== ATG4B Cysteine protease ATG4B in Homo sapiens [Q9Y4P1] (entries 1 to 241 of 482) ==

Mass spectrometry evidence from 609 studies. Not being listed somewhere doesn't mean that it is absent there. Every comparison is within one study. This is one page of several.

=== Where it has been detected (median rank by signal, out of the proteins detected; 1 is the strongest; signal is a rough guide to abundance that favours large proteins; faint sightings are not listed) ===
• SEM cells [#970 of 8100 (1 study)]
• B-ALL cells [#530 of 1800 (1 study)]
• SK-MEL-28 cells [#1600 of 11000 (1 study)]
• white matter [#1500 of 6900 (1 study)]
• COR-L24 cells [#1900 of 8500 (1 study)]
• dental pulp stem cells [#1400 of 4400 (1 study)]
• Huh-7 Lunet cells [#1100 of 2700 (1 study)]
• OCI-Ly1 cells [#2000 of 7900 (1 study)]
• HMy2.C1R cells [#2000 of 7700 (1 study)]
• prostate cancer cells [#2200 of 9600 (1 study)]
• lung microvascular endothelial cells [#1500 of 4600 (1 study)]
• neural stem cells [#2100 of 8400 (2 studies, 1800 to 2400)]
• NALM-6 cells [#2100 of 8100 (1 study)]
• MEG-01 cells [#2000 of 7400 (1 study)]
• middle temporal gyrus [#1400 of 3200 (1 study)]
• sensorimotor cortex [#1400 of 3200 (1 study)]
• brain organoids (Homo sapiens with Oropouche virus) [#1800 of 5200 (1 study)]
• low-grade serous ovarian cancer cells [#1400 of 3400 (1 study)]
• NLF cells [#1500 of 3600 (1 study)]
• Flp-In 293 cells [#2200 of 7700 (1 study)]
• HUVEC-CS cells [#1900 of 5900 (1 study)]
• HEK293 Flp-In cells [#2300 of 8400 (1 study)]
• intestine [#1300 of 2600 (1 study)]
• HCT-15 cells [#1900 of 5400 (1 study)]
• neuroepithelial stem cells [#1500 of 3200 (1 study)]
• skin-derived mast cells [#1700 of 4100 (1 study)]
• frontal cortex [#2000 of 5300 (2 studies, 1600 to 2300)]
• kidney endothelial cells [#2500 of 8500 (1 study)]
• Ewing sarcoma xenograft tumors (Homo sapiens with Mus musculus) [#2100 of 5600 (1 study)]
• bone marrow reticulocytes [#1200 of 1700 (1 study)]
• cardiac endothelial cells [#2600 of 8400 (1 study)]
• HepAD38 cells [#1900 of 4400 (1 study)]
• iPSC-derived neurons [#2300 of 6800 (6 studies, 2000 to 4500)]
• A673 cells [#2200 of 5900 (2 studies, 2000 to 2400)]
• cortical organoids [#2000 of 4900 (4 studies, 1900 to 3300)]
• sperm [#1800 of 3800 (6 studies, 1200 to 2100)]
• iPSC-derived midbrain dopaminergic neurons [#2400 of 6800 (2 studies, 2300 to 2400)]
• lung endothelial cells [#2600 of 8500 (1 study)]
• brain endothelial cells [#2600 of 8500 (1 study)]
• SK-N-BE(2)-C cells [#2000 of 4700 (1 study)]
• Jurkat cells [#2200 of 5900 (18 studies, middle half 1700 to 2500)]
• HUVEC [#2500 of 7500 (4 studies, 2200 to 2900)]
• iPSC-derived cortical neurons [#2100 of 5500 (2 studies, 2100 to 2200)]
• cholangiocytes [#2500 of 7500 (1 study)]
• NT2-D1 cells [#2000 of 4800 (1 study)]
• HPB-ALL cells [#1700 of 3200 (1 study)]
• blood outgrowth endothelial cells [#2700 of 8300 (1 study)]
• liver endothelial cells [#2700 of 8400 (1 study)]
• hematopoietic stem cells [#1700 of 3500 (1 study)]
• CD4+ CAR-T cells [#2100 of 5100 (1 study)]
• MRC-5 cells (Homo sapiens with Simian adenovirus Y25 with Severe acute respiratory syndrome coronavirus 2) [#2300 of 5900 (1 study)]
• glioblastoma cells [#2500 of 7200 (3 studies, 2500 to 4800)]
• cerebral organoids [#2300 of 6100 (6 studies, 1700 to 2900)]
• PANC-1 cells [#2600 of 7200 (4 studies, 2100 to 2900)]
• aortic endothelial cells [#2800 of 8600 (1 study)]
• medulla oblongata [#1600 of 2900 (1 study)]
• anterior lens capsule [#2200 of 5500 (1 study)]
• BEAS-2B cells [#1500 of 2500 (1 study)]
• heart left ventricle [#2500 of 6800 (2 studies, 1600 to 3400)]
• premotor cortex [#1900 of 3700 (1 study)]
• LS174T cells [#2100 of 4700 (2 studies, 2000 to 2200)]
• MCF7-TR cells [#1700 of 3100 (1 study)]
• OE33 cells [#2100 of 4600 (2 studies, 2000 to 2100)]
• endothelial colony forming cells [#2800 of 8300 (1 study)]
• 1321N1 cells [#3200 of 11000 (1 study)]
• iPSC-derived endothelial cells [#2500 of 6700 (1 study)]
• differentiated neurons [#1800 of 3200 (1 study)]
• MRC-5 cells [#2200 of 4700 (2 studies, 1900 to 2400)]
• retinal pigment epithelium [#2600 of 7100 (1 study)]
• WaGa cells (Homo sapiens with Merkel cell polyomavirus) [#2000 of 4200 (1 study)]
• olfactory bulb [#1600 of 2700 (1 study)]
• CCRF-CEM cells [#1900 of 3600 (1 study)]
• HEK293A cells [#2100 of 4400 (1 study)]
• brainstem [#2000 of 4000 (1 study)]
• AsPC-1 cells [#2300 of 5300 (2 studies, 2100 to 2500)]
• iPSC-derived cardiomyocyte differentiation culture [#2100 of 4400 (1 study)]
• THP-1 macrophages (Homo sapiens with Vaccinia virus) [#2700 of 7200 (1 study)]
• BE(2)-C cells [#2400 of 5400 (2 studies, 2000 to 2700)]
• bone marrow stromal stem cells [#2000 of 3700 (1 study)]
• H1299 cells [#2800 of 7300 (3 studies, 1700 to 5000)]
• germinal vesicle oocytes [#2500 of 6000 (1 study)]
• Ramos cells [#2400 of 5500 (4 studies, 1400 to 2400)]
• colorectal tumor [#2900 of 8000 (2 studies, 1500 to 4300)]
• left ventricle [#2700 of 6700 (2 studies, 2400 to 2900)]
• occipital cortex [#2000 of 3800 (1 study)]
• parietal cortex [#2000 of 3700 (1 study)]
• OECM-1 cells [#2700 of 6700 (1 study)]
• TT cells [#2900 of 8100 (1 study)]
• HEK293T cells [#2400 of 5600 (32 studies, middle half 2000 to 3200)]
• HepG2 cells [#2800 of 7400 (14 studies, middle half 2100 to 3100)]
• GP2d cells [#2600 of 6200 (1 study)]
• BJ fibroblasts [#1600 of 2500 (1 study)]
• blood [#1900 of 3400 (1 study)]
• MIA PaCa-2 cells [#2600 of 6100 (9 studies, middle half 2100 to 3000)]
• MCF-7 cells [#2600 of 6400 (16 studies, middle half 2000 to 3400)]
• induced pluripotent stem cells [#2900 of 7800 (11 studies, middle half 2700 to 3300)]
• KARPAS-45 cells [#1900 of 3400 (1 study)]
• skin organoid epidermis [#2800 of 7100 (1 study)]
• C-28/I2 cells [#2100 of 3800 (1 study)]
• SNU-387 cells [#2600 of 6300 (2 studies, 1800 to 3500)]
• 2-cell embryo [#2600 of 6100 (1 study)]
• AC16 cells [#2700 of 6500 (2 studies, 2000 to 3300)]
• SW620 cells [#2800 of 6800 (3 studies, 2500 to 2800)]
• mature monocyte-derived dendritic cells (Homo sapiens with human herpesvirus 2) [#2100 of 3800 (1 study)]
• 143B cells [#2300 of 4500 (1 study)]
• H441 cells [#3000 of 7700 (2 studies, 2700 to 3200)]
• MOLT-4 cells [#2500 of 5600 (2 studies)]
• articular chondrocytes [#2900 of 7200 (1 study)]
• PEER cells [#2000 of 3400 (1 study)]
• T24 cells [#3000 of 7700 (2 studies, 2400 to 3600)]
• LOUCY cells [#2000 of 3600 (1 study)]
• HEL cells [#2500 of 5500 (1 study)]
• mature monocyte-derived dendritic cells [#2100 of 3800 (1 study)]
• coronary artery endothelial cells [#2300 of 4800 (2 studies, 1900 to 2800)]
• iPSC-derived macrophages [#3300 of 9100 (1 study)]
• D283 Med cells [#3400 of 9600 (1 study)]
• differentiated neural progenitor cells [#2700 of 5900 (1 study)]
• KM12 cells [#2800 of 6700 (1 study)]
• imBMEP-A cells [#2100 of 3500 (1 study)]
• K562 cells [#2900 of 6900 (17 studies, middle half 2700 to 3300)]
• pancreatic cancer cells [#2900 of 7000 (2 studies, 2800 to 3100)]
• umbilical vein endothelial cells [#2700 of 5900 (2 studies, 2000 to 3300)]
• HT-29 cells [#3200 of 8300 (4 studies, 3000 to 4200)]
• Patu-T cells [#1800 of 2800 (1 study)]
• SUP-T1 cells [#1900 of 3100 (1 study)]
• microglia [#3000 of 7200 (1 study)]
• MV4-11 cells [#2900 of 6700 (5 studies, 2200 to 3900)]
• stem cell-derived cerebral organoids [#2600 of 5600 (1 study)]
• brain microvascular endothelial cells [#2500 of 4900 (5 studies, 2100 to 3700)]
• myocardium [#1900 of 2800 (1 study)]
• tonsil [#2500 of 5000 (1 study)]
• granulosa cells [#2500 of 5200 (2 studies, 2300 to 2800)]
• iPSC-derived neuronal cells [#3100 of 7600 (1 study)]
• induced neurons [#3100 of 7600 (3 studies, 2000 to 4900)]
• MKL-1 cells (Homo sapiens with Merkel cell polyomavirus) [#2200 of 3900 (1 study)]
• MO3.13 cells [#2000 of 3200 (1 study)]
• endothelial cells [#2300 of 4300 (1 study)]
• HCT116 cells [#2700 of 5900 (22 studies, middle half 2300 to 3600)]
• PeTa cells [#2200 of 3700 (1 study)]
• LGG275 astrocytoma cells [#2600 of 5300 (1 study)]
• trophectoderm stem cells [#2000 of 3000 (1 study)]
• frontal lobe [#2000 of 3000 (1 study)]
• trophoblast stem cells [#2600 of 5200 (2 studies, 2200 to 3000)]
• BT-474 cells [#2800 of 6100 (3 studies, 2300 to 3400)]
• SW480 cells [#3200 of 7900 (5 studies, 2100 to 3600)]
• dermal lymphatic endothelial cells [#2500 of 4600 (1 study)]
• cerebral cortex [#2700 of 5600 (3 studies, 2000 to 3400)]
• brain [#2500 of 4900 (4 studies, 1900 to 4000)]
• A549 cells (Homo sapiens with Influenza B virus) [#2600 of 5300 (1 study)]
• monocyte-derived mature dendritic cells (Homo sapiens with Human alphaherpesvirus 1) [#2300 of 3900 (1 study)]
• HSB-2 cells [#2100 of 3300 (1 study)]
• placenta barrier model [#3000 of 7000 (1 study)]
• LM2 cells [#3100 of 7400 (1 study)]
• EBC-1 cells [#3100 of 7100 (1 study)]
• MelJuSo cells [#3000 of 6700 (1 study)]
• HL-60 cells [#2800 of 5700 (3 studies, 2500 to 3800)]
• KM12SM cells [#3000 of 6700 (1 study)]
• double-positive cells [#2800 of 5800 (1 study)]
• monocyte-derived mature dendritic cells [#2300 of 3900 (1 study)]
• WM239A cells [#3100 of 7200 (1 study)]
• embryonic stem cells [#3100 of 7200 (5 studies, 1900 to 4100)]
• substantia nigra [#2600 of 5000 (2 studies, 2400 to 2800)]
• telencephalic organoids [#2900 of 5900 (1 study)]
• colon goblet cells [#3100 of 6800 (1 study)]
• lymphoma cell lines [#3600 of 9100 (1 study)]
• Ewing sarcoma cells [#3200 of 7300 (1 study)]
• RC-K8 cells [#3300 of 7800 (1 study)]
• iPS cells [#2300 of 3800 (4 studies, 2100 to 3200)]
• breast tumor [#2400 of 4100 (1 study)]
• RKO cells [#2900 of 5900 (5 studies, 2200 to 3600)]
• LS180 cells [#3900 of 11000 (1 study)]
• AMO-1 cells [#2700 of 5300 (1 study)]
• MOLT-16 cells [#2200 of 3400 (1 study)]
• skeletal muscle myotubes [#2200 of 3600 (1 study)]
• OVCAR-8 cells [#3000 of 6300 (2 studies, 2800 to 3200)]
• HEK293 cells [#3200 of 7000 (30 studies, middle half 2300 to 4100)]
• C3A cells [#2200 of 3400 (1 study)]
• colon cancer cells [#3000 of 6100 (1 study)]
• A375R cells [#2900 of 5600 (1 study)]
• MM.1S cells [#3100 of 6800 (5 studies, 2800 to 3900)]
• cerebellum [#2200 of 3400 (2 studies, 1900 to 2500)]
• iPSC-derived cardiomyocytes [#3000 of 6400 (4 studies, 1200 to 3600)]
• neurons [#2900 of 5800 (1 study)]
• THP-1 cells [#2900 of 5900 (6 studies, 1700 to 4100)]
• intermediate monocytes [#2400 of 4100 (1 study)]
• monocyte-derived mature dendritic cells (Homo sapiens with Human alphaherpesvirus 2) [#2400 of 3900 (1 study)]
• Purkinje cells [#2200 of 3400 (1 study)]
• jejunal enteroids [#3100 of 6700 (1 study)]
• lentoid bodies [#3600 of 8700 (1 study)]
• HK-2 cells [#2600 of 4600 (2 studies, 2000 to 3200)]
• ALL-SIL cells [#2200 of 3300 (1 study)]
• HAP1 cells [#3300 of 7100 (8 studies, middle half 2800 to 3800)]
• NCI-H1568 cells [#3300 of 7200 (1 study)]
• SCC13 cells [#2600 of 4400 (1 study)]
• NCI-H660 cells [#3800 of 9500 (1 study)]
• jejunal mucosa [#3100 of 6400 (1 study)]
• temporal lobe [#2400 of 3800 (1 study)]
• A549-ACE2 cells (Homo sapiens with Severe acute respiratory syndrome coronavirus 2) [#2800 of 5200 (1 study)]
• U2OS cells [#3200 of 6700 (10 studies, middle half 2700 to 3500)]
• BeWo b30 cells [#2500 of 4000 (1 study)]
• ECRF24 cells [#2300 of 3300 (1 study)]
• SH-SY5Y cells [#3400 of 7500 (11 studies, middle half 2700 to 3900)]
• DLD-1 cells [#3700 of 8900 (3 studies, 3200 to 4400)]
• patient-derived tumoroids [#3200 of 6600 (1 study)]
• luminal progenitor cells [#3000 of 5800 (1 study)]
• PNT1A cells [#2900 of 5300 (1 study)]
• RCC4 cells [#3100 of 6300 (1 study)]
• KMS-34 cells [#2700 of 4700 (1 study)]
• hTERT RPE-1 cells [#3300 of 7100 (3 studies, 2300 to 3600)]
• P12-ICHIKAWA cells [#2300 of 3300 (1 study)]
• LUHMES cells [#2700 of 4700 (2 studies, 2500 to 2900)]
• cultured breast cell line [#3300 of 6900 (1 study)]
• NCI-H1650 cells [#2300 of 3300 (1 study)]
• BLM cells [#3500 of 7700 (1 study)]
• monocytes [#2500 of 3900 (1 study)]
• SCaBER cells [#2900 of 5400 (1 study)]
• diffuse intrinsic pontine glioma cells [#2400 of 3800 (1 study)]
• JeKo-1 cells [#3000 of 5500 (1 study)]
• BT40 cells [#2700 of 4600 (1 study)]
• A549-ACE2 cells [#2900 of 5100 (1 study)]
• KG-1a cells [#3100 of 6000 (1 study)]
• UM-UC-3 cells [#2600 of 4100 (2 studies, 1700 to 3500)]
• GAMG cells [#3400 of 7000 (2 studies, 3200 to 3600)]
• hippocampal graft (Homo sapiens with Mus musculus) [#3600 of 7600 (1 study)]
• 293T cells (Homo sapiens with Severe acute respiratory syndrome coronavirus 2) [#3500 of 7600 (1 study)]
• T cells [#2700 of 4400 (1 study)]
• high-grade glioma [#2800 of 4600 (1 study)]
• bone marrow mesenchymal progenitor cells [#2400 of 3500 (1 study)]
• MDA-MB-415 cells [#2600 of 4000 (1 study)]
• fibroblasts (Homo sapiens with human cytomegalovirus) [#3300 of 6600 (1 study)]
• TEX cells [#3400 of 6800 (1 study)]
• 293T cells [#3600 of 7600 (1 study)]
• LNCaP cells [#3300 of 6400 (4 studies, 2800 to 4600)]
• NCI-H1975 cells [#3700 of 7900 (1 study)]
• NB4 cells [#2900 of 4900 (2 studies, 2400 to 3400)]
• KM12C cells [#3400 of 6800 (1 study)]
• entorhinal cortex [#2900 of 4800 (1 study)]
• T-REx-293 cells [#3500 of 7100 (2 studies, 3100 to 3800)]
• dermal fibroblasts [#3200 of 5800 (5 studies, 2600 to 3200)]
• iPSC-derived midbrain progenitor cells [#3400 of 6700 (1 study)]
• 22Rv1 cells [#3300 of 6300 (4 studies, 2500 to 4000)]